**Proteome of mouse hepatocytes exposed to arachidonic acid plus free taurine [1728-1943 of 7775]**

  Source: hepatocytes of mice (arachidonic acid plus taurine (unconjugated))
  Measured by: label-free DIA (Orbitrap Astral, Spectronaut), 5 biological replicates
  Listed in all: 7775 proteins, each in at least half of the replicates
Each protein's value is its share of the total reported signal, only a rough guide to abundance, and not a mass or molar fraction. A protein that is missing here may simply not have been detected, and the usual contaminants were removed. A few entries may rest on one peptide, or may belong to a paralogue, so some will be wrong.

symbol	protein name	abundance (ppm)
Psmb4	Proteasome subunit beta type-4	47
Psmb1	Proteasome subunit beta type-1	46
Eif3b	Eukaryotic translation initiation factor 3 subunit B	46
Coq8b	Atypical kinase COQ8B, mitochondrial	46
Mgll	Monoglyceride lipase	46
Mrpl1	Large ribosomal subunit protein uL1m	46
RTRAF	RNA transcription, translation and transport factor protein	46
Cdk5rap3	CDK5 regulatory subunit-associated protein 3	46
Mta2	Metastasis-associated protein MTA2	46
Alg5	Dolichyl-phosphate beta-glucosyltransferase	46
Mtfr1l	Mitochondrial fission regulator 1-like	46
Mrpl40	Large ribosomal subunit protein mL40	46
Abce1	ATP-binding cassette sub-family E member 1	46
Eif3f	Eukaryotic translation initiation factor 3 subunit F	46
Supv3l1	ATP-dependent RNA helicase SUPV3L1, mitochondrial	46
Elob	Elongin-B	46
Imp3	U3 small nucleolar ribonucleoprotein protein IMP3	46
Pex3	Peroxisomal biogenesis factor 3	46
Anxa11	Annexin A11	46
Mrps6	Small ribosomal subunit protein bS6m	46
Vamp3	Vesicle-associated membrane protein 3	46
Pnpla8	Calcium-independent phospholipase A2-gamma	46
Cds2	Phosphatidate cytidylyltransferase 2	45
Mov10	Putative helicase MOV-10	45
Golgb1	Golgin B1	45
Naca	Nascent polypeptide-associated complex subunit alpha, muscle-specific form	45
Cnpy3	Protein canopy homolog 3	45
Gnas	Guanine nucleotide-binding protein G(s) subunit alpha isoforms XLas	45
Scfd1	Sec1 family domain-containing protein 1	45
Tmx2	Thioredoxin-related transmembrane protein 2	45
Myo1c	Unconventional myosin-Ic	45
Gopc	Golgi-associated PDZ and coiled-coil motif-containing protein	45
Mrps12	Small ribosomal subunit protein uS12m	45
Kng1	Kininogen-1	45
Eif3i	Eukaryotic translation initiation factor 3 subunit I	45
Zfc3h1	Zinc finger, C3H1-type containing	45
Psmd6	26S proteasome non-ATPase regulatory subunit 6	45
Pam16	Mitochondrial import inner membrane translocase subunit TIM16	45
Tlcd4	TLC domain-containing protein 4	45
Adam10	Disintegrin and metalloproteinase domain-containing protein 10	45
Nup98	Nuclear pore complex protein Nup98-Nup96	45
Abhd3	Phospholipase ABHD3	45
Slirp	SRA stem-loop-interacting RNA-binding protein, mitochondrial	44
Iqgap1	Ras GTPase-activating-like protein IQGAP1	44
Tapt1	Transmembrane anterior posterior transformation protein 1	44
Adpgk	ADP-dependent glucokinase	44
Mrps28	Small ribosomal subunit protein bS1m	44
Tmem38b	Trimeric intracellular cation channel type B	44
Nsmce3	Non-structural maintenance of chromosomes element 3 homolog	44
Sf3b6	Splicing factor 3B subunit 6	44
Mrpl16	Large ribosomal subunit protein uL16m	44
Farsa	Phenylalanine--tRNA ligase alpha subunit	44
Pter	N-acetyltaurine hydrolase	44
Efhd2	EF-hand domain-containing protein D2	44
Pdlim5	PDZ and LIM domain protein 5	44
Pcyt1a	Choline-phosphate cytidylyltransferase A	44
Abcb10	ATP-binding cassette sub-family B member 10, mitochondrial	44
Gsn	Gelsolin	44
Irgm2	Immunity-related GTPase family M protein 2	44
Anp32b	Acidic leucine-rich nuclear phosphoprotein 32 family member B	44
Tex261	Protein TEX261	44
Dynll1	Dynein light chain 1, cytoplasmic	44
Cyp20a1	Cytochrome P450 20A1	44
Parl	Presenilin-associated rhomboid-like protein, mitochondrial	44
Crip2	Cysteine-rich protein 2	44
Glt28d2	UDP-N-acetylglucosamine transferase subunit ALG13	44
Plbd2	Putative phospholipase B-like 2	44
Timm23	Mitochondrial import inner membrane translocase subunit Tim23	44
Eif4b	Eukaryotic translation initiation factor 4B	44
Tcirg1	V-type proton ATPase subunit a	43
Mrpl27	Large ribosomal subunit protein bL27m	43
Cyp4b1	Cytochrome P450 4B1	43
Tmod3	Tropomodulin-3	43
Atp6v1e1	V-type proton ATPase subunit E 1	43
Arpc1b	Actin-related protein 2/3 complex subunit 1B	43
Lars2	Probable leucine--tRNA ligase, mitochondrial	43
Lmf2	Lipase maturation factor 2	43
Psma2	Proteasome subunit alpha type-2	43
Tjp1	Tight junction protein 1	43
Trabd	TraB domain-containing protein	43
Bnip1	Vesicle transport protein SEC20	43
Man2b2	Epididymis-specific alpha-mannosidase	43
Mrps2	Small ribosomal subunit protein uS2m	43
Cndp2	Cytosolic non-specific dipeptidase	43
Ccdc51	Mitochondrial potassium channel	43
Plxnb2	Plexin-B2	43
Aars1	Alanine--tRNA ligase, cytoplasmic	42
Mrpl57	Large ribosomal subunit protein mL63	42
Gbp9	Guanylate-binding protein 9	42
Letmd1	LETM1 domain-containing protein 1	42
Pgls	6-phosphogluconolactonase	42
Puf60	Poly(U)-binding-splicing factor PUF60	42
Trim23	E3 ubiquitin-protein ligase TRIM23	42
Ruvbl2	RuvB-like 2	42
Hexb	Beta-hexosaminidase subunit beta	42
Cdc5l	Cell division cycle 5-like protein	42
Gcsh	Glycine cleavage system H protein, mitochondrial	42
Txnrd1	Thioredoxin reductase 1, cytoplasmic	42
Rap2c	Ras-related protein Rap-2c	42
Pkp2	Plakophilin-2	42
Psmd4	26S proteasome non-ATPase regulatory subunit 4	41
Tln1	Talin-1	41
Pdlim1	PDZ and LIM domain protein 1	41
Ddi2	Protein DDI1 homolog 2	41
Slc33a1	Acetyl-coenzyme A transporter 1	41
Plpp3	Phospholipid phosphatase 3	41
Slc25a44	Solute carrier family 25 member 44	41
Nup205	Nucleoporin 205	41
Fmo2	Dimethylaniline monooxygenase [N-oxide-forming] 2	41
Larp4	La-related protein 4	41
Psmd7	26S proteasome non-ATPase regulatory subunit 7	41
Gart	Trifunctional purine biosynthetic protein adenosine-3	41
Pfkl	ATP-dependent 6-phosphofructokinase, liver type	41
Carmil1	F-actin-uncapping protein LRRC16A	41
Mrpl53	Large ribosomal subunit protein mL53	41
Ambp	Protein AMBP	41
Nubpl	Iron-sulfur cluster transfer protein NUBPL	41
Lsg1	Large subunit GTPase 1 homolog	41
Cyp4f15	Cyp4f15 protein	41
Cd68	Macrosialin	41
Mrps11	Small ribosomal subunit protein uS11m	41
Ormdl2	ORM1-like protein 2	41
Dync1h1	Cytoplasmic dynein 1 heavy chain 1	41
Tmx3	Protein disulfide-isomerase TMX3	41
Colgalt1	Procollagen galactosyltransferase 1	41
Tspo	Translocator protein	41
Cd36	Platelet glycoprotein 4	41
Sel1l	Protein sel-1 homolog 1	40
Gnb1	Guanine nucleotide-binding protein G(I)/G(S)/G(T) subunit beta-1	40
Odr4	Protein odr-4 homolog	40
Rexo2	Oligoribonuclease, mitochondrial	40
Nars2	Asparaginyl-tRNA synthetase	40
Aox3	Aldehyde oxidase 3	40
Prpf40a	Pre-mRNA-processing factor 40 homolog A	40
U2surp	U2 snRNP-associated SURP motif-containing protein	40
Ube2v1	Ubiquitin-conjugating enzyme E2 variant 1	40
Cyp2b13	Cytochrome P450	40
Atox1	Copper transport protein ATOX1	40
Acy3	N-acyl-aromatic-L-amino acid amidohydrolase (carboxylate-forming)	40
Cpne8	Copine-8	40
Mgat2	Alpha-1,6-mannosyl-glycoprotein 2-beta-N-acetylglucosaminyltransferase	40
Cap1	Adenylyl cyclase-associated protein 1	40
Mrps24	Small ribosomal subunit protein uS3m	40
Bub3	Mitotic checkpoint protein BUB3	40
Fcgrt	IgG receptor FcRn large subunit p51	40
F2	Prothrombin	40
Fitm2	Acyl-coenzyme A diphosphatase FITM2	39
Dnajc19	Mitochondrial import inner membrane translocase subunit TIM14	39
Nsf	Vesicle-fusing ATPase	39
Creld1	Protein disulfide isomerase Creld1	39
Igfbp1	Insulin-like growth factor-binding protein 1	39
Clmn	Calmin	39
Itga1	Integrin alpha-1	39
Htt	Huntingtin	39
Fndc3a	Fibronectin type-III domain-containing protein 3A	39
Yme1l1	ATP-dependent zinc metalloprotease YME1L1	39
Srsf5	Serine/arginine-rich splicing factor 5	39
Znf207	BUB3-interacting and GLEBS motif-containing protein ZNF207	39
Anxa2	Annexin A2	39
Cgn	Cingulin	39
Cox15	Heme A synthase COX15	39
Inhca	Inhibitor of carbonic anhydrase	39
Ldlr	Low-density lipoprotein receptor	39
Parp9	Protein mono-ADP-ribosyltransferase PARP9	39
Mrpl58	Large ribosomal subunit protein mL62	39
Rbm8a	RNA-binding protein 8A	38
Cyp7a1	Cytochrome P450 7A1	38
Hgsnat	Heparan-alpha-glucosaminide N-acetyltransferase	38
Srrm2	Serine/arginine repetitive matrix protein 2	38
H1-1	Histone H1.1	38
Pml	Protein PML	38
Grsf1	G-rich sequence factor 1	38
Hdac1	Histone deacetylase 1	38
Nup210	Nuclear pore membrane glycoprotein 210	38
Mtif2	Translation initiation factor IF-2, mitochondrial	38
Csnk2a1	Casein kinase II subunit alpha	38
Paics	Bifunctional phosphoribosylaminoimidazole carboxylase/phosphoribosylaminoimidazole succinocarboxamide synthetase	38
Serhl	Serine hydrolase-like protein	38
Scamp3	Secretory carrier-associated membrane protein 3	38
Ctsl	Procathepsin L	38
Fabp4	Fatty acid-binding protein, adipocyte	38
Rab32	Ras-related protein Rab-32	38
Eif3h	Eukaryotic translation initiation factor 3 subunit H	38
Fdft1	Squalene synthase	38
Ears2	Nondiscriminating glutamyl-tRNA synthetase EARS2, mitochondrial	37
Pdcd6ip	Programmed cell death 6-interacting protein	37
Lmo7	LIM domain only 7	37
Acnat2	Acyl-coenzyme A amino acid N-acyltransferase 2	37
Tpd52l2	Tumor protein D54	37
Abcc3	ATP-binding cassette sub-family C member 3	37
Mrpl2	Large ribosomal subunit protein uL2m	37
Aacs	Acetoacetyl-CoA synthetase	37
Emc4	ER membrane protein complex subunit 4	37
Trmt10c	tRNA methyltransferase 10 homolog C	37
Vamp4	Vesicle-associated membrane protein 4	37
Rmnd1	Required for meiotic nuclear division protein 1 homolog	37
Mrps33	Small ribosomal subunit protein mS33	37
Psme2	Proteasome activator complex subunit 2	37
Prrc1	Protein PRRC1	37
Sf1	Splicing factor 1	37
Bclaf1	Bcl-2-associated transcription factor 1	37
Hpgd	15-hydroxyprostaglandin dehydrogenase [NAD(+)]	37
Tpm1	Tropomyosin alpha-1 chain	37
Abhd12	Lysophosphatidylserine lipase ABHD12	37
Mvp	Major vault protein	37
Safb	Scaffold attachment factor B1	36
Ccar1	Cell division cycle and apoptosis regulator protein 1	36
Upb1	Beta-ureidopropionase	36
Ifit1	Antiviral innate immune response effector IFIT1	36
Afdn	Afadin	36
Pex11b	Peroxisomal membrane protein 11B	36
Son	Protein SON	36
Clint1	Clathrin interactor 1	36
Sec16b	Protein transport protein Sec16B	36
Tpr	Nucleoprotein TPR	36
Hmgcs1	Hydroxymethylglutaryl-CoA synthase, cytoplasmic	36